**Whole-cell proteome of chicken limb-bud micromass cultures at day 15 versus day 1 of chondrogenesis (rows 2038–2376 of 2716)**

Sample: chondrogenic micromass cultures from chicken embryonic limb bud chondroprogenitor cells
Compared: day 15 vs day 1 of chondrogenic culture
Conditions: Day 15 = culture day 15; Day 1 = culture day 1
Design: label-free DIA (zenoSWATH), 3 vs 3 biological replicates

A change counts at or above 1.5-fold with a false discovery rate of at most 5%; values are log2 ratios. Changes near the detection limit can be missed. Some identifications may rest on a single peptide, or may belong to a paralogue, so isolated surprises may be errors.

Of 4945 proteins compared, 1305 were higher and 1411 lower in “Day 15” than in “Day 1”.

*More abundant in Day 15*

| gene | description | log2 ratio |
| --- | --- | --- |
| NFAT5 | RHD domain-containing protein | +0.9 |
| AP3B1 | AP-3 complex subunit beta | +0.9 |
| A0A3Q2U094 | Ribonuclease P | +0.9 |
| PPIA | Peptidyl-prolyl cis-trans isomerase | +0.9 |
| FAM45A | UDENN domain-containing protein | +0.9 |
| RFTN1 | Raftlin | +0.9 |
| RAB18L | Uncharacterized protein | +0.9 |
| PAOX | Amino_oxidase domain-containing protein | +0.9 |
| TMEM87B | Uncharacterized protein | +0.9 |
| Q90740 | Alpha-tropomyosin | +0.9 |
| TBC1D8B | Uncharacterized protein | +0.9 |
| CTH | Cystathionine gamma-lyase | +0.9 |
| A0A1D5PJP2 | Uncharacterized protein | +0.9 |
| FKBP8 | Peptidylprolyl isomerase | +0.9 |
| RCJMB04_19g16 | L-type lectin-like domain-containing protein | +0.9 |
| DSE | Uncharacterized protein | +0.9 |
| UBE2Z | UBC core domain-containing protein | +0.9 |
| LOC107048987 | Methyltransf_11 domain-containing protein | +0.9 |
| TMF1 | TMF_TATA_bd domain-containing protein | +0.9 |
| Q9PSQ1 | M57K=57 kDa nuclear matrix protein | +0.9 |
| ACAD9 | Uncharacterized protein | +0.9 |
| LETM1 | Leucine zipper-EF-hand-containing transmembrane protein 1 | +0.9 |
| VPS29 | Vacuolar protein sorting-associated protein 29 | +0.9 |
| chPKCI | Protein kinase C inhibitor | +0.9 |
| PAIP1 | MIF4G domain-containing protein | +0.9 |
| PNPO | Pyridoxal 5'-phosphate synthase | +0.9 |
| RNF214 | RING-type domain-containing protein | +0.9 |
| ARFGAP3 | Arf-GAP domain-containing protein | +0.9 |
| APOOL | MICOS complex subunit | +0.9 |
| PIGT | Uncharacterized protein | +0.9 |
| SLC25A25 | Uncharacterized protein | +0.9 |
| AP2M1 | AP-2 complex subunit mu | +0.9 |
| ACOT9 | Uncharacterized protein | +0.9 |
| FAM18B1 | Golgi apparatus membrane protein TVP23 homolog | +0.9 |
| SLC27A4 | AMP-binding domain-containing protein | +0.9 |
| LOC418170 | Aldo_ket_red domain-containing protein | +0.9 |
| C1GALT1C1 | Uncharacterized protein | +0.9 |
| SCLY | Aminotran_5 domain-containing protein | +0.9 |
| HSD17B12 | Uncharacterized protein | +0.9 |
| NT5C2 | Cytosolic purine 5'-nucleotidase | +0.9 |
| SVIL | HP domain-containing protein | +0.9 |
| PTS | 6-pyruvoyl tetrahydrobiopterin synthase | +0.9 |
| GORASP2 | Uncharacterized protein | +0.9 |
| BBOX1 | Gamma-butyrobetaine hydroxylase | +0.9 |
| A0A3Q3B1L2 | Prefoldin subunit 6 | +0.9 |
| LOC107057318 | Uncharacterized protein | +0.9 |
| SDHD | Succinate dehydrogenase [ubiquinone] cytochrome b small subunit | +0.9 |
| CAB39 | Uncharacterized protein | +0.9 |
| TTC38 | Tetratricopeptide repeat protein 38 | +0.9 |
| SLC12A4 | Uncharacterized protein | +0.9 |
| TKFC | ATP-dependent dihydroxyacetone kinase | +0.9 |
| A0A3Q2U057 | Uncharacterized protein | +0.9 |
| RAB41 | Uncharacterized protein | +0.9 |
| DNAJB11 | J domain-containing protein | +0.9 |
| RAP2A | Uncharacterized protein | +0.9 |
| PTER | Parathion hydrolase-related protein | +0.9 |
| CLTC | Clathrin heavy chain | +0.9 |
| NHLRC2 | NHL repeat-containing protein 2 | +0.9 |
| RAB3GAP2 | Uncharacterized protein | +0.9 |
| GFPT1 | Glutamine--fructose-6-phosphate transaminase (isomerizing) | +0.9 |
| PSMA4 | Proteasome subunit alpha type | +0.9 |
| SLC25A12 | Uncharacterized protein | +0.9 |
| ADSS | Adenylosuccinate synthetase isozyme 2 | +0.9 |
| GOT1 | Aspartate aminotransferase | +0.9 |
| HSP70 | Heat shock cognate 71 kDa protein | +0.9 |
| E1BYL1 | Uncharacterized protein | +0.9 |
| COPG1 | Coatomer subunit gamma | +0.9 |
| PFDN1 | Uncharacterized protein | +0.9 |
| DPYSL3 | Amidohydro-rel domain-containing protein | +0.9 |
| EPRS | Glutamyl-tRNA synthetase | +0.8 |
| CNDP2 | M20_dimer domain-containing protein | +0.8 |
| SEPT7 | Septin | +0.8 |
| SEC11A | Signal peptidase complex catalytic subunit SEC11 | +0.8 |
| DNPEP | Aspartyl aminopeptidase | +0.8 |
| FRZB | Frizzled-related protein 1 | +0.8 |
| OSBPL2 | Oxysterol-binding protein | +0.8 |
| ABHD11 | AB hydrolase-1 domain-containing protein | +0.8 |
| RTCA | RNA 3'-terminal phosphate cyclase | +0.8 |
| SPG21 | Maspardin | +0.8 |
| A0A3Q2TT45 | Uncharacterized protein | +0.8 |
| A0A3Q2U5G8 | Uncharacterized protein | +0.8 |
| ARHGAP21 | Uncharacterized protein | +0.8 |
| KTN1 | Kinectin | +0.8 |
| AP2A2 | AP-2 complex subunit alpha | +0.8 |
| GNPDA1 | Glucosamine-6-phosphate isomerase | +0.8 |
| KIF1B | Uncharacterized protein | +0.8 |
| AP2B1 | AP complex subunit beta | +0.8 |
| EHBP1 | Uncharacterized protein | +0.8 |
| DLST | Dihydrolipoyllysine-residue succinyltransferase component of 2-oxoglutarate dehydrogenase complex, mitochondrial | +0.8 |
| PPP3CA | Serine/threonine-protein phosphatase | +0.8 |
| IKBIP | Uncharacterized protein | +0.8 |
| DAZAP1 | Uncharacterized protein | +0.8 |
| NUDT14 | Nudix hydrolase domain-containing protein | +0.8 |
| LONP2 | Lon protease homolog 2, peroxisomal | +0.8 |
| ACSL1 | AMP-binding domain-containing protein | +0.8 |
| VDAC3 | Voltage-dependent anion-selective channel protein 3 | +0.8 |
| SLC35B4 | Uncharacterized protein | +0.8 |
| TRAPPC11 | Trafficking protein particle complex subunit 11 | +0.8 |
| A0A1D5PTS7 | FERM domain-containing protein | +0.8 |
| SEPTIN11 | Septin | +0.8 |
| RCJMB04_3p21 | 14-3-3 protein zeta | +0.8 |
| ALAD | Delta-aminolevulinic acid dehydratase | +0.8 |
| RAB8B | Uncharacterized protein | +0.8 |
| AK4 | Nucleoside-diphosphate kinase | +0.8 |
| RPN2 | Dolichyl-diphosphooligosaccharide--protein glycosyltransferase subunit 2 | +0.8 |
| A0A3Q2U1W1 | Uncharacterized protein | +0.8 |
| ARL1 | Uncharacterized protein | +0.8 |
| GHITM | Uncharacterized protein | +0.8 |
| AGPAT4 | PlsC domain-containing protein | +0.8 |
| PURG | Uncharacterized protein | +0.8 |
| UTRN | Uncharacterized protein | +0.8 |
| GNPDA2 | Glucosamine-6-phosphate isomerase | +0.8 |
| LOC419429 | Tyrosine-protein phosphatase non-receptor type | +0.8 |
| IDH3B | Isocitrate dehydrogenase | +0.8 |
| MESDC2 | LDLR chaperone MESD | +0.8 |
| DIP2B | DMAP_binding domain-containing protein | +0.8 |
| GGA1 | Uncharacterized protein | +0.8 |
| HINT1 | HIT domain-containing protein | +0.8 |
| PSMA6 | Proteasome subunit alpha type | +0.8 |
| FNTB | Protein farnesyltransferase subunit beta | +0.8 |
| MGST3 | Uncharacterized protein | +0.8 |
| DROSHA | Uncharacterized protein | +0.8 |
| LOC112529929 | IF rod domain-containing protein | +0.8 |
| ARPC1A | Actin-related protein 2/3 complex subunit | +0.8 |
| ECHDC1 | Ethylmalonyl-CoA decarboxylase | +0.8 |
| CARMIL1 | Uncharacterized protein | +0.8 |
| MTR | 5-methyltetrahydrofolate--homocysteine methyltransferase | +0.8 |
| HMGCL | 3-hydroxy-3-methylglutarate-CoA lyase | +0.8 |
| ATP2A2 | Calcium-transporting ATPase | +0.8 |
| WARS | Tryptophan--tRNA ligase, cytoplasmic | +0.8 |
| FAM234A | Uncharacterized protein | +0.8 |
| YWHAZ | 14-3-3 protein zeta | +0.8 |
| ARL5B | Uncharacterized protein | +0.8 |
| DLAT | Acetyltransferase component of pyruvate dehydrogenase complex | +0.8 |
| KRT6A | Type II alpha-keratin IIC | +0.8 |
| MAT2B | Methionine adenosyltransferase 2 subunit beta | +0.8 |
| CPT2 | Carn_acyltransf domain-containing protein | +0.8 |
| TRMT11 | tRNA (guanine(10)-N2)-methyltransferase homolog | +0.8 |
| UNC119B | GMP_PDE_delta domain-containing protein | +0.8 |
| CISD2 | ZnF_CDGSH domain-containing protein | +0.8 |
| RAPGEF1 | Uncharacterized protein | +0.8 |
| TRAF6 | TNF receptor-associated factor | +0.8 |
| C33H12orf10 | Uncharacterized protein | +0.8 |
| BPHL | Uncharacterized protein | +0.8 |
| AP1B1 | AP complex subunit beta | +0.8 |
| RCJMB04_4l9 | M20_dimer domain-containing protein | +0.8 |
| GNAS | Uncharacterized protein | +0.8 |
| SRP72 | Signal recognition particle subunit SRP72 | +0.8 |
| NDUFA11 | Complex I-B14.7 | +0.8 |
| EMC7 | ER membrane protein complex subunit 7 | +0.8 |
| DCPS |  | +0.8 |
| CANT1 | Uncharacterized protein | +0.8 |
| SCP2 | Acetyl-CoA C-myristoyltransferase | +0.8 |
| DCTN4 | Uncharacterized protein | +0.8 |
| LMAN2L | L-type lectin-like domain-containing protein | +0.8 |
| CTSK | Cathepsin K | +0.8 |
| TYW5 | tRNA wybutosine-synthesizing protein 5 | +0.8 |
| MFGE8 | Uncharacterized protein | +0.8 |
| LOC772071 | Prefoldin subunit 3 | +0.8 |
| UGGT1 | Uncharacterized protein | +0.8 |
| AADAT | Aminotran_1_2 domain-containing protein | +0.8 |
| ARBP | Attachment region binding protein | +0.8 |
| LDAH | Lipid droplet-associated hydrolase | +0.8 |
| IARS | Isoleucyl-tRNA synthetase | +0.8 |
| RAB41 | Uncharacterized protein | +0.8 |
| PSMA7 | Proteasome subunit alpha type | +0.8 |
| SLC33A1 | Uncharacterized protein | +0.7 |
| AHCYL2 | AdoHcyase_NAD domain-containing protein | +0.7 |
| A0A1D5PZY7 | WD_REPEATS_REGION domain-containing protein | +0.7 |

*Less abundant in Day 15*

| gene name | protein | log2 ratio |
| --- | --- | --- |
| FOXK1 | Uncharacterized protein | -0.9 |
| NUP205 | Uncharacterized protein | -0.9 |
| PAK1 | Non-specific serine/threonine protein kinase | -0.9 |
| MRPL28 | 39S ribosomal protein L28, mitochondrial | -0.9 |
| HP1BP3 | Heterochromatin protein 1-binding protein 3 | -0.9 |
| PTBP1 | Polypyrimidine tract-binding protein 1 | -0.9 |
| PRMT9 | TPR_REGION domain-containing protein | -0.9 |
| NUP58 | Uncharacterized protein | -0.9 |
| QTRT1 | Queuine tRNA-ribosyltransferase catalytic subunit 1 | -0.9 |
| NSA2 | Ribosome biogenesis protein NSA2 homolog | -0.9 |
| IMP3 | S4 RNA-binding domain-containing protein | -0.9 |
| BRD2 | Uncharacterized protein | -0.9 |
| RPAP1 | Uncharacterized protein | -0.9 |
| CLUH | Clustered mitochondria protein homolog | -0.9 |
| MARK2 | Non-specific serine/threonine protein kinase | -0.9 |
| ELOVL5 | Elongation of very long chain fatty acids protein 5 | -0.9 |
| PHF5A | Uncharacterized protein | -0.9 |
| STX12 | t-SNARE coiled-coil homology domain-containing protein | -0.9 |
| CLTA | Clathrin light chain | -0.9 |
| WDR18 | WD repeat-containing protein 18 | -0.9 |
| PAK4 | Non-specific serine/threonine protein kinase | -0.9 |
| SEPT12 | Septin | -0.9 |
| KRT8 | IF rod domain-containing protein | -0.9 |
| FGD3 | Uncharacterized protein | -0.9 |
| UBE2O | UBC core domain-containing protein | -0.9 |
| CRNKL1 | Uncharacterized protein | -0.9 |
| CBX3 | Uncharacterized protein | -0.9 |
| PUS1 | PseudoU_synth_1 domain-containing protein | -0.9 |
| NOL10 | Nucleolar protein 10 | -0.8 |
| TCEA1 | Uncharacterized protein | -0.8 |
| CNN3 | Calponin | -0.8 |
| RCJMB04_29p4 | Pre-mRNA-splicing factor SYF1 | -0.8 |
| SAE1 | ThiF domain-containing protein | -0.8 |
| SMC1 | Structural maintenance of chromosomes protein | -0.8 |
| SHMT1 | Serine hydroxymethyltransferase | -0.8 |
| CBX8 | Chromo domain-containing protein | -0.8 |
| LAS1L | Uncharacterized protein | -0.8 |
| BUD31 | Protein BUD31 homolog | -0.8 |
| BUB3 | WD_REPEATS_REGION domain-containing protein | -0.8 |
| SCFD1 | Uncharacterized protein | -0.8 |
| TDP1 | Uncharacterized protein | -0.8 |
| ANKHD1 | ANK_REP_REGION domain-containing protein | -0.8 |
| MRPL12 | Uncharacterized protein | -0.8 |
| NACA | NAC-A/B domain-containing protein | -0.8 |
| DDX47 | RNA helicase | -0.8 |
| CISD1 | ZnF_CDGSH domain-containing protein | -0.8 |
| CDYL | Chromo domain-containing protein | -0.8 |
| NOP2 | SAM_MT_RSMB_NOP domain-containing protein | -0.8 |
| XRCC5 | X-ray repair cross-complementing protein 5 | -0.8 |
| A0A3Q2U0S5 | Uncharacterized protein | -0.8 |
| E1BSR5 | PWI domain-containing protein | -0.8 |
| SEC61B | Protein transport protein Sec61 subunit beta | -0.8 |
| APP | Amyloid-beta A4 protein | -0.8 |
| LUC7L2 | Uncharacterized protein | -0.8 |
| MAPKAPK2 | Non-specific serine/threonine protein kinase | -0.8 |
| ACTL6A | Uncharacterized protein | -0.8 |
| PDS5B | Sister chromatid cohesion protein PDS5 homolog B | -0.8 |
| TRNT1 | Uncharacterized protein | -0.8 |
| HNRNPUL1 | B30.2/SPRY domain-containing protein | -0.8 |
| U2AF1 | U2snRNP auxiliary factor small subunit | -0.8 |
| UTP4 | WD_REPEATS_REGION domain-containing protein | -0.8 |
| POLR1C | DNA-directed RNA polymerases I and III subunit RPAC1 | -0.8 |
| RCL1 | Uncharacterized protein | -0.8 |
| NDUFB7 | Complex I-B18 | -0.8 |
| INTS13 | Uncharacterized protein | -0.8 |
| MRPL19 | Uncharacterized protein | -0.8 |
| LOC107057625 | Uncharacterized protein | -0.8 |
| STK38 | Uncharacterized protein | -0.8 |
| KPNB1 | Importin N-terminal domain-containing protein | -0.8 |
| MAD1L1 | Uncharacterized protein | -0.8 |
| ARL6 | ADP-ribosylation factor-like protein 6 | -0.8 |
| ZCCHC24 | CCHC-type domain-containing protein | -0.8 |
| G3BP1 | Uncharacterized protein | -0.8 |
| UBE4B | U-box domain-containing protein | -0.8 |
| NUP85 | Nuclear pore complex protein Nup85 | -0.8 |
| RIOK1 | Non-specific serine/threonine protein kinase | -0.8 |
| TFCP2 | CCP2 transcription factor | -0.8 |
| POLR2B | DNA-directed RNA polymerase subunit beta | -0.8 |
| UBE2G2 | UBC core domain-containing protein | -0.8 |
| FARP1 | FERM, ARHGEF and pleckstrin domain-containing protein 1 | -0.8 |
| TRAF2 | TNF receptor-associated factor | -0.8 |
| CMSS1 | Uncharacterized protein | -0.8 |
| NEK9 | Protein kinase domain-containing protein | -0.8 |
| ECD | Uncharacterized protein | -0.8 |
| RDH10 | NADP-retinol dehydrogenase | -0.8 |
| U2AF2 | U2 snRNP auxiliary factor large subunit | -0.8 |
| RPAP3 | RNA polymerase II-associated protein 3 | -0.8 |
| EXOSC10 | HRDC domain-containing protein | -0.8 |
| BYSL | Uncharacterized protein | -0.8 |
| CCT3 | T-complex protein 1 subunit gamma | -0.8 |
| MAPRE3 | Uncharacterized protein | -0.8 |
| LARP4B | HTH La-type RNA-binding domain-containing protein | -0.8 |
| GNL2 | Nucleolar GTP-binding protein 2 | -0.8 |
| DDX18 | RNA helicase | -0.8 |
| SMPD4 | Uncharacterized protein | -0.8 |
| MMGT1 | Membrane magnesium transporter | -0.8 |
| TRAPPC6A | Uncharacterized protein | -0.8 |
| MRPS7 | 28S ribosomal protein S7, mitochondrial | -0.8 |
| A0A3Q3A5U5 | Mitochondrial ribosomal protein S24 | -0.8 |
| CNOT1 | Uncharacterized protein | -0.8 |
| RIOK2 | Non-specific serine/threonine protein kinase | -0.8 |
| INTS3 | Uncharacterized protein | -0.8 |
| OXCT1 | Succinyl-CoA:3-ketoacid-coenzyme A transferase | -0.8 |
| ELAVL1 | ELAV-like protein | -0.8 |
| NUP155 | Uncharacterized protein | -0.8 |
| SHOC2 | Leucine-rich repeat protein SHOC-2 | -0.8 |
| CSNK1D | Protein kinase domain-containing protein | -0.8 |
| CTTN | SH3 domain-containing protein | -0.8 |
| VAT1L | PKS_ER domain-containing protein | -0.8 |
| FAM49B | DUF1394 domain-containing protein | -0.8 |
| KIAA1429 | VIR_N domain-containing protein | -0.8 |
| NSDHL | 3Beta_HSD domain-containing protein | -0.8 |
| A0A3Q2UEF8 | Uncharacterized protein | -0.8 |
| CYB5R2 | NADH-cytochrome b5 reductase | -0.8 |
| KIF1A | Uncharacterized protein | -0.8 |
| HNRNPH2 | Uncharacterized protein | -0.8 |
| LOC101749377 | Uncharacterized protein | -0.8 |
| UBL5 | Ubiquitin-like protein 5 | -0.8 |
| A0A1D5P2K7 | Mediator complex subunit 23 | -0.8 |
| HNRNPU | Uncharacterized protein | -0.8 |
| ND2 | NADH-ubiquinone oxidoreductase chain 2 | -0.8 |
| RBM27 | Uncharacterized protein | -0.8 |
| ANLN | PH domain-containing protein | -0.8 |
| NUMA | Nuclear mitotic apparatus protein | -0.8 |
| MRPL10 | Uncharacterized protein | -0.8 |
| DCAF13 | DDB1- and CUL4-associated factor 13 | -0.8 |
| FBXO21 | YccV-like domain-containing protein | -0.8 |
| SAP18 | 18 kDa Sin3-associated polypeptide | -0.8 |
| CDC5L | Uncharacterized protein | -0.8 |
| NCOR2 | Uncharacterized protein | -0.8 |
| CDK9 | Cyclin-dependent kinase 9 | -0.8 |
| PARD3 | Uncharacterized protein | -0.8 |
| CEP170 | FHA domain-containing protein | -0.8 |
| PRPF4 | WD_REPEATS_REGION domain-containing protein | -0.8 |
| MOCS3 | Adenylyltransferase and sulfurtransferase MOCS3 | -0.8 |
| NDUFS7 | Complex I-20kD | -0.8 |
| RABIF | Uncharacterized protein | -0.8 |
| RCJMB04_4b7 | PABS domain-containing protein | -0.8 |
| MRPS21 | Uncharacterized protein | -0.8 |
| RCJMB04_14b8 | Protein arginine N-methyltransferase 5 | -0.8 |
| IREB2 | Iron-responsive element-binding protein 2 | -0.8 |
| PRPF39 | Uncharacterized protein | -0.8 |
| DUS1L | Dus domain-containing protein | -0.8 |
| RBM45 | Uncharacterized protein | -0.8 |
| NAA20 | N-acetyltransferase domain-containing protein | -0.7 |
| RPL13 | 60S ribosomal protein L13 | -0.7 |
| NCBP2 | Nuclear cap-binding protein subunit 2 | -0.7 |
| GEMIN2 | Gem-associated protein 2 | -0.7 |
| RMND5A | RING-type E3 ubiquitin transferase | -0.7 |
| BCKDHB | Transket_pyr domain-containing protein | -0.7 |
| HNRNPAB | Uncharacterized protein | -0.7 |
| A0A1D5PFE0 | Collagen type XXVI alpha 1 chain | -0.7 |
| TRUB1 | TruB_N domain-containing protein | -0.7 |
| TRIM7.2 | Tripartite motif protein 7 | -0.7 |
| RBBP4 | Histone-binding protein RBBP4 | -0.7 |
| NOL6 | Nucleolar protein 6 | -0.7 |
| TXLNA | Uncharacterized protein | -0.7 |
| MGRN1 | RING-type domain-containing protein | -0.7 |
| UBFD1 | Ubiquitin-like domain-containing protein | -0.7 |
| LOC770392 | Uncharacterized protein | -0.7 |
| SMC3 | Structural maintenance of chromosomes protein | -0.7 |
| PGAM5 | Uncharacterized protein | -0.7 |
| MRPL24 | KOW domain-containing protein | -0.7 |
| MIA3 | SH3 domain-containing protein | -0.7 |
| CDC2L1 | Protein kinase domain-containing protein | -0.7 |
| SPTBN1 | Spectrin beta chain | -0.7 |
| CCT8 | CCT-theta | -0.7 |
| JUP | Junction plakoglobin | -0.7 |
| COQ7 | 5-demethoxyubiquinone hydroxylase, mitochondrial | -0.7 |
| A0A3Q2U989 | Uncharacterized protein | -0.7 |